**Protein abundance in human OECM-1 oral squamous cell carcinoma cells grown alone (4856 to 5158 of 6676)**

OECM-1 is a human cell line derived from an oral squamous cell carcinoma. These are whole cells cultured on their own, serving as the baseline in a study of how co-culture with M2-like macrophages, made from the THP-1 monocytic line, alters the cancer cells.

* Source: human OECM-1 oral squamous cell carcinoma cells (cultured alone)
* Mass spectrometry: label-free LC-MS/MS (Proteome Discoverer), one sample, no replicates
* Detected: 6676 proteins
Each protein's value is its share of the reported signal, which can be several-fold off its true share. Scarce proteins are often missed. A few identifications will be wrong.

| gene | accession | description | share (ppm) |
| --- | --- | --- | --- |
| SPEN | Q96T58 | Msx2-interacting protein | 4.1 |
| MAP4K5 | Q9Y4K4 | Mitogen-activated protein kinase kinase kinase kinase 5 | 4.1 |
| COMMD1 | Q8N668 | COMM domain-containing protein 1 | 4.1 |
| ANAPC10 | Q9UM13 | Anaphase-promoting complex subunit 10 | 4.1 |
| TNFRSF10B | O14763 | Tumor necrosis factor receptor superfamily member 10B | 4.1 |
| RAP2C | Q9Y3L5 | Ras-related protein Rap-2c | 4.1 |
| ALG6 | Q9Y672 | Dolichyl pyrophosphate Man9GlcNAc2 alpha-1,3-glucosyltransferase | 4.1 |
| SP1 | P08047 | Transcription factor Sp1 | 4.1 |
| KIFAP3 | Q92845 | Kinesin-associated protein 3 | 4.1 |
| SERPINB2 | P05120 | Plasminogen activator inhibitor 2 | 4.1 |
| PPP2R2D | Q66LE6 | Serine/threonine-protein phosphatase 2A 55 kDa regulatory subunit B delta isoform | 4.1 |
| B4GALT7 | Q9UBV7 | Beta-1,4-galactosyltransferase 7 | 4.1 |
| FBXW9 | Q5XUX1 | F-box/WD repeat-containing protein 9 | 4.1 |
| ATG101 | Q9BSB4 | Autophagy-related protein 101 | 4.1 |
| TMEM205 | Q6UW68 | Transmembrane protein 205 | 4.1 |
| SEC11C | Q9BY50 | Signal peptidase complex catalytic subunit SEC11C | 4.1 |
| JMJD1C | Q15652 | Probable JmjC domain-containing histone demethylation protein 2C | 4.1 |
| CD320 | Q9NPF0 | CD320 antigen | 4.1 |
| KANK2 | Q63ZY3 | KN motif and ankyrin repeat domain-containing protein 2 | 4.1 |
| TDRKH | Q9Y2W6 | Tudor and KH domain-containing protein | 4 |
| S100A8 | P05109 | Protein S100-A8 | 4 |
| MTARC1 | Q5VT66 | Mitochondrial amidoxime-reducing component 1 | 4 |
| WDR4 | P57081 | tRNA (guanine-N(7)-)-methyltransferase non-catalytic subunit WDR4 | 4 |
| RBM45 | Q8IUH3 | RNA-binding protein 45 | 4 |
| DNAH6 | Q9C0G6 | Dynein axonemal heavy chain 6 | 4 |
| PRPF18 | Q99633 | Pre-mRNA-splicing factor 18 | 4 |
| GPAT3 | Q53EU6 | Glycerol-3-phosphate acyltransferase 3 | 4 |
| KCTD12 | Q96CX2 | BTB/POZ domain-containing protein KCTD12 | 4 |
| SLC5A6 | Q9Y289 | Sodium-dependent multivitamin transporter | 4 |
| TMLHE | Q9NVH6 | Trimethyllysine dioxygenase, mitochondrial | 4 |
| EEF1AKMT4 | P0DPD7 | EEF1A lysine methyltransferase 4 | 4 |
| TIMM13 | Q9Y5L4 | Mitochondrial import inner membrane translocase subunit Tim13 | 4 |
| ZZEF1 | O43149 | Zinc finger ZZ-type and EF-hand domain-containing protein 1 | 4 |
| CRYBG3 | Q68DQ2 | Very large A-kinase anchor protein | 4 |
| PREPL | Q4J6C6 | Prolyl endopeptidase-like | 4 |
| PSMC3IP | Q9P2W1 | Homologous-pairing protein 2 homolog | 4 |
| RCN2 | Q14257 | Reticulocalbin-2 | 4 |
| RNF123 | Q5XPI4 | E3 ubiquitin-protein ligase RNF123 | 4 |
| URI1 | O94763 | Unconventional prefoldin RPB5 interactor 1 | 4 |
| CD68 | P34810 | Macrosialin | 4 |
| LAMC3 | Q9Y6N6 | Laminin subunit gamma-3 | 4 |
| ARAF | P10398 | Serine/threonine-protein kinase A-Raf | 4 |
| FLCN | Q8NFG4 | Folliculin | 4 |
| KPTN | Q9Y664 | KICSTOR complex protein kaptin | 4 |
| INTS11 | Q5TA45 | Integrator complex subunit 11 | 4 |
| PRSS8 | Q16651 | Prostasin | 4 |
| ACP2 | P11117 | Lysosomal acid phosphatase | 4 |
| PTPRG | P23470 | Receptor-type tyrosine-protein phosphatase gamma | 4 |
| ETNK1 | Q9HBU6 | Ethanolamine kinase 1 | 3.9 |
| LRWD1 | Q9UFC0 | Leucine-rich repeat and WD repeat-containing protein 1 | 3.9 |
| SLC25A19 | Q9HC21 | Mitochondrial thiamine pyrophosphate carrier | 3.9 |
| SLAIN2 | Q9P270 | SLAIN motif-containing protein 2 | 3.9 |
| ATP7A | Q04656 | Copper-transporting ATPase 1 | 3.9 |
| OCLN | Q16625 | Occludin | 3.9 |
| PCYOX1L | Q8NBM8 | Prenylcysteine oxidase 1-like | 3.9 |
| TSEN54 | Q7Z6J9 | tRNA-splicing endonuclease subunit Sen54 | 3.9 |
| USP33 | Q8TEY7 | Ubiquitin carboxyl-terminal hydrolase 33 | 3.9 |
| R3HDM2 | Q9Y2K5 | R3H domain-containing protein 2 | 3.9 |
| DHX34 | Q14147 | Probable ATP-dependent RNA helicase DHX34 | 3.9 |
| PPP4R3B | Q5MIZ7 | Serine/threonine-protein phosphatase 4 regulatory subunit 3B | 3.9 |
| CUL7 | Q14999 | Cullin-7 | 3.9 |
| HIP1 | O00291 | Huntingtin-interacting protein 1 | 3.9 |
| LCLAT1 | Q6UWP7 | Lysocardiolipin acyltransferase 1 | 3.9 |
| ZNF644 | Q9H582 | Zinc finger protein 644 | 3.9 |
| HSPA1L | P34931 | Heat shock 70 kDa protein 1-like | 3.9 |
| B4GAT1 | O43505 | Beta-1,4-glucuronyltransferase 1 | 3.9 |
| EIF2AK4 | Q9P2K8 | eIF-2-alpha kinase GCN2 | 3.9 |
| PIBF1 | Q8WXW3 | Progesterone-induced-blocking factor 1 | 3.9 |
| KMT2A | Q03164 | Histone-lysine N-methyltransferase 2A | 3.9 |
| SNAPC1 | Q16533 | snRNA-activating protein complex subunit 1 | 3.9 |
| SH3PXD2B | A1X283 | SH3 and PX domain-containing protein 2B | 3.8 |
| TRABD | Q9H4I3 | TraB domain-containing protein | 3.8 |
| SELENOT | P62341 | Thioredoxin reductase-like selenoprotein T | 3.8 |
| HMGN2 | P05204 | Non-histone chromosomal protein HMG-17 | 3.8 |
| RPL26L1 | Q9UNX3 | Ribosomal protein uL24-like | 3.8 |
| NDUFAF6 | Q330K2 | NADH dehydrogenase (ubiquinone) complex I, assembly factor 6 | 3.8 |
| ZNF143 | P52747 | Zinc finger protein 143 | 3.8 |
| TIMM17A | Q99595 | Mitochondrial import inner membrane translocase subunit Tim17-A | 3.8 |
| C2orf69 | Q8N8R5 | Mitochondrial protein C2orf69 | 3.8 |
| BMI1 | P35226 | Polycomb complex protein BMI-1 | 3.8 |
| LPCAT3 | Q6P1A2 | Lysophospholipid acyltransferase 5 | 3.8 |
| TMEM259 | Q4ZIN3 | Membralin | 3.8 |
| PPP2R5B | Q15173 | Serine/threonine-protein phosphatase 2A 56 kDa regulatory subunit beta isoform | 3.8 |
| DHTKD1 | Q96HY7 | 2-oxoadipate dehydrogenase complex component E1 | 3.8 |
| ITFG1 | Q8TB96 | T-cell immunomodulatory protein | 3.8 |
| LOX | P28300 | Protein-lysine 6-oxidase | 3.8 |
| TNFRSF10D | Q9UBN6 | Tumor necrosis factor receptor superfamily member 10D | 3.8 |
| ARFRP1 | Q13795 | ADP-ribosylation factor-related protein 1 | 3.8 |
| IPO13 | O94829 | Importin-13 | 3.8 |
| PRR11 | Q96HE9 | Proline-rich protein 11 | 3.8 |
| RMND1 | Q9NWS8 | Required for meiotic nuclear division protein 1 homolog | 3.8 |
| ARL6 | Q9H0F7 | ADP-ribosylation factor-like protein 6 | 3.8 |
| GNPTG | Q9UJJ9 | N-acetylglucosamine-1-phosphotransferase subunit gamma | 3.8 |
| CDK17 | Q00537 | Cyclin-dependent kinase 17 | 3.8 |
| MLYCD | O95822 | Malonyl-CoA decarboxylase, mitochondrial | 3.8 |
| SMYD4 | Q8IYR2 | Protein-lysine N-methyltransferase SMYD4 | 3.7 |
| TIMM9 | Q9Y5J7 | Mitochondrial import inner membrane translocase subunit Tim9 | 3.7 |
| SMIM13 | P0DJ93 | Small integral membrane protein 13 | 3.7 |
| EPM2AIP1 | Q7L775 | EPM2A-interacting protein 1 | 3.7 |
| NFXL1 | Q6ZNB6 | NF-X1-type zinc finger protein NFXL1 | 3.7 |
| PDRG1 | Q9NUG6 | p53 and DNA damage-regulated protein 1 | 3.7 |
| CDKN2A | Q8N726 | Tumor suppressor ARF | 3.7 |
| MGA | Q8IWI9 | MAX gene-associated protein | 3.7 |
| ARRDC1 | Q8N5I2 | Arrestin domain-containing protein 1 | 3.7 |
| SERINC3 | Q13530 | Serine incorporator 3 | 3.7 |
| SNX24 | Q9Y343 | Sorting nexin-24 | 3.7 |
| RPP14 | O95059 | Ribonuclease P protein subunit p14 | 3.7 |
| TGFBR1 | P36897 | TGF-beta receptor type-1 | 3.7 |
| SLC39A14 | Q15043 | Metal cation symporter ZIP14 | 3.7 |
| TUSC2 | O75896 | Tumor suppressor candidate 2 | 3.7 |
| NANP | Q8TBE9 | N-acylneuraminate-9-phosphatase | 3.7 |
| TMEM63B | Q5T3F8 | Mechanosensitive cation channel TMEM63B | 3.7 |
| PISD | Q9UG56 | Phosphatidylserine decarboxylase proenzyme, mitochondrial | 3.6 |
| LSM11 | P83369 | U7 snRNA-associated Sm-like protein LSm11 | 3.6 |
| MYO5B | Q9ULV0 | Unconventional myosin-Vb | 3.6 |
| GTF2H3 | Q13889 | General transcription factor IIH subunit 3 | 3.6 |
| MORC3 | Q14149 | MORC family CW-type zinc finger protein 3 | 3.6 |
| PMF1 | Q6P1K2 | Polyamine-modulated factor 1 | 3.6 |
| SAP130 | Q9H0E3 | Histone deacetylase complex subunit SAP130 | 3.6 |
| SYNGR1 | O43759 | Synaptogyrin-1 | 3.6 |
| RBM4B | Q9BQ04 | RNA-binding protein 4B | 3.6 |
| DHX40 | Q8IX18 | Probable ATP-dependent RNA helicase DHX40 | 3.6 |
| P3H4 | Q92791 | Endoplasmic reticulum protein SC65 | 3.6 |
| FAM120B | Q96EK7 | Constitutive coactivator of peroxisome proliferator-activated receptor gamma | 3.6 |
| AGO1 | Q9UL18 | Protein argonaute-1 | 3.6 |
| IFIH1 | Q9BYX4 | Interferon-induced helicase C domain-containing protein 1 | 3.6 |
| RHOF | Q9HBH0 | Rho-related GTP-binding protein RhoF | 3.6 |
| MZT2B | Q6NZ67 | Mitotic-spindle organizing protein 2B | 3.6 |
| ABCB10 | Q9NRK6 | ATP-binding cassette sub-family B member 10, mitochondrial | 3.6 |
| B3GALT6 | Q96L58 | Beta-1,3-galactosyltransferase 6 | 3.6 |
| EVA1A | Q9H8M9 | Protein eva-1 homolog A | 3.6 |
| CLTB | P09497 | Clathrin light chain B | 3.6 |
| PLAAT3 | P53816 | Phospholipase A and acyltransferase 3 | 3.6 |
| ACADS | P16219 | Short-chain specific acyl-CoA dehydrogenase, mitochondrial | 3.6 |
| DIAPH3 | Q9NSV4 | Protein diaphanous homolog 3 | 3.6 |
| TNRC6B | Q9UPQ9 | Trinucleotide repeat-containing gene 6B protein | 3.6 |
| RNPC3 | Q96LT9 | RNA-binding region-containing protein 3 | 3.6 |
| FEM1B | Q9UK73 | Protein fem-1 homolog B | 3.6 |
| ARL14EP | Q8N8R7 | ARL14 effector protein | 3.6 |
| RBPJ | Q06330 | Recombining binding protein suppressor of hairless | 3.6 |
| TMEM40 | Q8WWA1 | Transmembrane protein 40 | 3.6 |
| PLEKHA1 | Q9HB21 | Pleckstrin homology domain-containing family A member 1 | 3.6 |
| RECQL5 | O94762 | ATP-dependent DNA helicase Q5 | 3.5 |
| SH3BP4 | Q9P0V3 | SH3 domain-binding protein 4 | 3.5 |
| TCIRG1 | Q13488 | V-type proton ATPase 116 kDa subunit a 3 | 3.5 |
| NABP1 | Q96AH0 | SOSS complex subunit B2 | 3.5 |
| GPN3 | Q9UHW5 | GPN-loop GTPase 3 | 3.5 |
| DNAJC25 | Q9H1X3 | DnaJ homolog subfamily C member 25 | 3.5 |
| HSD17B8 | Q92506 | (3R)-3-hydroxyacyl-CoA dehydrogenase | 3.5 |
| KIF6 | Q6ZMV9 | Kinesin-like protein KIF6 | 3.5 |
| DYNLT3 | P51808 | Dynein light chain Tctex-type 3 | 3.5 |
| SLC33A1 | O00400 | Acetyl-coenzyme A transporter 1 | 3.5 |
| RPS6KB1 | P23443 | Ribosomal protein S6 kinase beta-1 | 3.5 |
| ATP6V0A2 | Q9Y487 | V-type proton ATPase 116 kDa subunit a 2 | 3.5 |
| TEFM | Q96QE5 | Transcription elongation factor, mitochondrial | 3.5 |
| POLB | P06746 | DNA polymerase beta | 3.5 |
| RSBN1L | Q6PCB5 | Lysine-specific demethylase RSBN1L | 3.5 |
| RBMX2 | Q9Y388 | RNA-binding motif protein, X-linked 2 | 3.5 |
| TAX1BP1 | Q86VP1 | Tax1-binding protein 1 | 3.5 |
| FNBP4 | Q8N3X1 | Formin-binding protein 4 | 3.5 |
| UBAC2 | Q8NBM4 | Ubiquitin-associated domain-containing protein 2 | 3.5 |
| CEP97 | Q8IW35 | Centrosomal protein of 97 kDa | 3.5 |
| SLC35F6 | Q8N357 | Solute carrier family 35 member F6 | 3.5 |
| HEMK2 | Q9Y5N5 | Methyltransferase HEMK2 | 3.5 |
| WDR54 | Q9H977 | WD repeat-containing protein 54 | 3.5 |
| STK25 | O00506 | Serine/threonine-protein kinase 25 | 3.5 |
| FBXO6 | Q9NRD1 | F-box only protein 6 | 3.5 |
| CHEK2 | O96017 | Serine/threonine-protein kinase Chk2 | 3.5 |
| CTSS | P25774 | Cathepsin S | 3.5 |
| UTP3 | Q9NQZ2 | Something about silencing protein 10 | 3.4 |
| ELOVL5 | Q9NYP7 | Very long chain fatty acid elongase 5 | 3.4 |
| LDLRAP1 | Q5SW96 | Low density lipoprotein receptor adapter protein 1 | 3.4 |
| TAF1 | P21675 | Transcription initiation factor TFIID subunit 1 | 3.4 |
| KLF16 | Q9BXK1 | Krueppel-like factor 16 | 3.4 |
| HAUS4 | Q9H6D7 | HAUS augmin-like complex subunit 4 | 3.4 |
| EI24 | O14681 | Etoposide-induced protein 2.4 homolog | 3.4 |
| PXK | Q7Z7A4 | PX domain-containing protein kinase-like protein | 3.4 |
| TAB3 | Q8N5C8 | TGF-beta-activated kinase 1 and MAP3K7-binding protein 3 | 3.4 |
| FBXO38 | Q6PIJ6 | F-box only protein 38 | 3.4 |
| CSNK1G3 | Q9Y6M4 | Casein kinase I isoform gamma-3 | 3.4 |
| ZDHHC5 | Q9C0B5 | Palmitoyltransferase ZDHHC5 | 3.4 |
| C1GALT1 | Q9NS00 | Glycoprotein-N-acetylgalactosamine 3-beta-galactosyltransferase 1 | 3.4 |
| LIAS | O43766 | Lipoyl synthase, mitochondrial | 3.4 |
| AJUBA | Q96IF1 | LIM domain-containing protein ajuba | 3.4 |
| MTIF3 | Q9H2K0 | Translation initiation factor IF-3, mitochondrial | 3.4 |
| PLEKHM1 | Q9Y4G2 | Pleckstrin homology domain-containing family M member 1 | 3.4 |
| DDX28 | Q9NUL7 | Probable ATP-dependent RNA helicase DDX28 | 3.4 |
| KNL1 | Q8NG31 | Outer kinetochore KNL1 complex subunit KNL1 | 3.4 |
| GPN2 | Q9H9Y4 | GPN-loop GTPase 2 | 3.4 |
| ATRN | O75882 | Attractin | 3.4 |
| USP11 | P51784 | Ubiquitin carboxyl-terminal hydrolase 11 | 3.4 |
| DDX19B | Q9UMR2 | ATP-dependent RNA helicase DDX19B | 3.4 |
| UBR1 | Q8IWV7 | E3 ubiquitin-protein ligase UBR1 | 3.4 |
| DDX10 | Q13206 | Probable ATP-dependent RNA helicase DDX10 | 3.4 |
| TOR3A | Q9H497 | Torsin-3A | 3.4 |
| TMEM209 | Q96SK2 | Transmembrane protein 209 | 3.4 |
| RBM6 | P78332 | RNA-binding protein 6 | 3.3 |
| SLC9A6 | Q92581 | Sodium/hydrogen exchanger 6 | 3.3 |
| APOBEC3C | Q9NRW3 | DNA dC->dU-editing enzyme APOBEC-3C | 3.3 |
| SP100 | P23497 | Nuclear autoantigen Sp-100 | 3.3 |
| COX15 | Q7KZN9 | Heme A synthase COX15 | 3.3 |
| KDM1B | Q8NB78 | Lysine-specific histone demethylase 2 | 3.3 |
| SUN1 | O94901 | SUN domain-containing protein 1 | 3.3 |
| MRS2 | Q9HD23 | Magnesium transporter MRS2 homolog, mitochondrial | 3.3 |
| ZCCHC17 | Q9NP64 | Zinc finger CCHC domain-containing protein 17 | 3.3 |
| TSC22D4 | Q9Y3Q8 | TSC22 domain family protein 4 | 3.3 |
| NDUFA11 | Q86Y39 | NADH dehydrogenase [ubiquinone] 1 alpha subcomplex subunit 11 | 3.3 |
| SETD2 | Q9BYW2 | Histone-lysine N-methyltransferase SETD2 | 3.3 |
| FBRS | Q9HAH7 | Probable fibrosin-1 | 3.3 |
| ACTBL2 | Q562R1 | Beta-actin-like protein 2 | 3.3 |
| TBP | P20226 | TATA-box-binding protein | 3.3 |
| TMBIM6 | P55061 | Bax inhibitor 1 | 3.3 |
| SQLE | Q14534 | Squalene monooxygenase | 3.3 |
| ADSS1 | Q8N142 | Adenylosuccinate synthetase isozyme 1 | 3.3 |
| PTPRJ | Q12913 | Receptor-type tyrosine-protein phosphatase eta | 3.3 |
| AMFR | Q9UKV5 | E3 ubiquitin-protein ligase AMFR | 3.3 |
| FSTL1 | Q12841 | Follistatin-related protein 1 | 3.3 |
| TAF9B | Q9HBM6 | Transcription initiation factor TFIID subunit 9B | 3.3 |
| SAC3D1 | A6NKF1 | SAC3 domain-containing protein 1 | 3.3 |
| HEXIM1 | O94992 | Protein HEXIM1 | 3.2 |
| N4BP1 | O75113 | NEDD4-binding protein 1 | 3.2 |
| NHS | Q6T4R5 | Actin remodeling regulator NHS | 3.2 |
| COX11 | Q9Y6N1 | Cytochrome c oxidase assembly protein COX11, mitochondrial | 3.2 |
| LZTFL1 | Q9NQ48 | Leucine zipper transcription factor-like protein 1 | 3.2 |
| GRK6 | P43250 | G protein-coupled receptor kinase 6 | 3.2 |
| POLR2K | P53803 | DNA-directed RNA polymerases I, II, and III subunit RPABC4 | 3.2 |
| FERMT1 | Q9BQL6 | Fermitin family homolog 1 | 3.2 |
| CREBBP | Q92793 | CREB-binding protein | 3.2 |
| NTAN1 | Q96AB6 | Protein N-terminal asparagine amidohydrolase | 3.2 |
| PARP12 | Q9H0J9 | Protein mono-ADP-ribosyltransferase PARP12 | 3.2 |
| ICAM5 | Q9UMF0 | Intercellular adhesion molecule 5 | 3.2 |
| CLN6 | Q9NWW5 | Ceroid-lipofuscinosis neuronal protein 6 | 3.2 |
| SLFN11 | Q7Z7L1 | Schlafen family member 11 | 3.2 |
| COQ3 | Q9NZJ6 | Ubiquinone biosynthesis O-methyltransferase, mitochondrial | 3.2 |
| PTPRA | P18433 | Receptor-type tyrosine-protein phosphatase alpha | 3.2 |
| ALG8 | Q9BVK2 | Dolichyl pyrophosphate Glc1Man9GlcNAc2 alpha-1,3-glucosyltransferase | 3.2 |
| TFAP2A | P05549 | Transcription factor AP-2-alpha | 3.2 |
| RABIF | P47224 | Guanine nucleotide exchange factor MSS4 | 3.2 |
| PRKAB1 | Q9Y478 | 5'-AMP-activated protein kinase subunit beta-1 | 3.2 |
| ZNF668 | Q96K58 | Zinc finger protein 668 | 3.2 |
| NFATC3 | Q12968 | Nuclear factor of activated T-cells, cytoplasmic 3 | 3.2 |
| VMA12 | Q8N511 | Vacuolar ATPase assembly protein VMA12 | 3.2 |
| TMEM179B | Q7Z7N9 | Transmembrane protein 179B | 3.2 |
| PTEN | P60484 | Phosphatidylinositol 3,4,5-trisphosphate 3-phosphatase and dual-specificity protein phosphatase PTEN | 3.2 |
| MRPL50 | Q8N5N7 | Large ribosomal subunit protein mL50 | 3.1 |
| CEP44 | Q9C0F1 | Centrosomal protein of 44 kDa | 3.1 |
| PTPRS | Q13332 | Receptor-type tyrosine-protein phosphatase S | 3.1 |
| ARNT | P27540 | Aryl hydrocarbon receptor nuclear translocator | 3.1 |
| MPP1 | Q00013 | 55 kDa erythrocyte membrane protein | 3.1 |
| KANSL1 | Q7Z3B3 | KAT8 regulatory NSL complex subunit 1 | 3.1 |
| PRKAB2 | O43741 | 5'-AMP-activated protein kinase subunit beta-2 | 3.1 |
| LMF2 | Q9BU23 | Lipase maturation factor 2 | 3.1 |
| C1QTNF6 | Q9BXI9 | Complement C1q tumor necrosis factor-related protein 6 | 3.1 |
| CNNM4 | Q6P4Q7 | Metal transporter CNNM4 | 3.1 |
| PTBP2 | Q9UKA9 | Polypyrimidine tract-binding protein 2 | 3.1 |
| SMURF1 | Q9HCE7 | E3 ubiquitin-protein ligase SMURF1 | 3.1 |
| BARD1 | Q99728 | BRCA1-associated RING domain protein 1 | 3.1 |
| DTX2 | Q86UW9 | Probable E3 ubiquitin-protein ligase DTX2 | 3.1 |
| TIMM22 | Q9Y584 | Mitochondrial import inner membrane translocase subunit Tim22 | 3.1 |
| ITSN2 | Q9NZM3 | Intersectin-2 | 3.1 |
| NAA40 | Q86UY6 | N-alpha-acetyltransferase 40 | 3.1 |
| ST14 | Q9Y5Y6 | Suppressor of tumorigenicity 14 protein | 3.1 |
| MTMR3 | Q13615 | Phosphatidylinositol-3,5-bisphosphate 3-phosphatase MTMR3 | 3.1 |
| CABIN1 | Q9Y6J0 | Calcineurin-binding protein cabin-1 | 3.1 |
| MAP3K1 | Q13233 | Mitogen-activated protein kinase kinase kinase 1 | 3.1 |
| NAA16 | Q6N069 | N-alpha-acetyltransferase 16, NatA auxiliary subunit | 3.1 |
| USP16 | Q9Y5T5 | Ubiquitin carboxyl-terminal hydrolase 16 | 3.1 |
| TMEM192 | Q8IY95 | Transmembrane protein 192 | 3.1 |
| INPP5F | Q9Y2H2 | Phosphatidylinositide phosphatase SAC2 | 3.1 |
| BCL9L | Q86UU0 | B-cell CLL/lymphoma 9-like protein | 3.1 |
| MED22 | Q15528 | Mediator of RNA polymerase II transcription subunit 22 | 3.1 |
| CHD7 | Q9P2D1 | Chromodomain-helicase-DNA-binding protein 7 | 3.1 |
| MIF4GD | A9UHW6 | MIF4G domain-containing protein | 3.1 |
| AMOTL2 | Q9Y2J4 | Angiomotin-like protein 2 | 3.1 |
| BCL3 | P20749 | B-cell lymphoma 3 protein | 3.1 |
| FBXO9 | Q9UK97 | F-box only protein 9 | 3.1 |
| KYAT1 | Q16773 | Kynurenine--oxoglutarate transaminase 1 | 3 |
| PLEKHF1 | Q96S99 | Pleckstrin homology domain-containing family F member 1 | 3 |
| STIM2 | Q9P246 | Stromal interaction molecule 2 | 3 |
| PRSS23 | O95084 | Serine protease 23 | 3 |
| ATG12 | O94817 | Ubiquitin-like protein ATG12 | 3 |
| TSC1 | Q92574 | Hamartin | 3 |
| ENY2 | Q9NPA8 | Transcription and mRNA export factor ENY2 | 3 |
| CMTR2 | Q8IYT2 | Cap-specific mRNA (nucleoside-2'-O-)-methyltransferase 2 | 3 |
| TMEM222 | Q9H0R3 | Transmembrane protein 222 | 3 |
| DYNC2I2 | Q96EX3 | Cytoplasmic dynein 2 intermediate chain 2 | 3 |
| YAP1 | P46937 | Transcriptional coactivator YAP1 | 3 |
| TRIM38 | O00635 | E3 ubiquitin-protein ligase TRIM38 | 3 |
| MIB1 | Q86YT6 | E3 ubiquitin-protein ligase MIB1 | 3 |
| NAB2 | Q15742 | NGFI-A-binding protein 2 | 3 |
| CLN5 | O75503 | Bis(monoacylglycero)phosphate synthase CLN5 | 3 |
| DNAJC17 | Q9NVM6 | DnaJ homolog subfamily C member 17 | 3 |
| TSR2 | Q969E8 | Pre-rRNA-processing protein TSR2 homolog | 3 |
| MBOAT2 | Q6ZWT7 | Membrane-bound glycerophospholipid O-acyltransferase 2 | 3 |
| HIVEP2 | P31629 | Transcription factor HIVEP2 | 3 |
| ARID1B | Q8NFD5 | AT-rich interactive domain-containing protein 1B | 3 |
| ABHD4 | Q8TB40 | (Lyso)-N-acylphosphatidylethanolamine lipase | 3 |
| FAM118B | Q9BPY3 | Protein FAM118B | 3 |
| CYBRD1 | Q53TN4 | Plasma membrane ascorbate-dependent reductase CYBRD1 | 3 |
| GEMIN8 | Q9NWZ8 | Gem-associated protein 8 | 3 |
| P3H3 | Q8IVL6 | Prolyl 3-hydroxylase 3 | 3 |
| NDUFA3 | O95167 | NADH dehydrogenase [ubiquinone] 1 alpha subcomplex subunit 3 | 3 |
| BACH1 | O14867 | Transcription regulator protein BACH1 | 3 |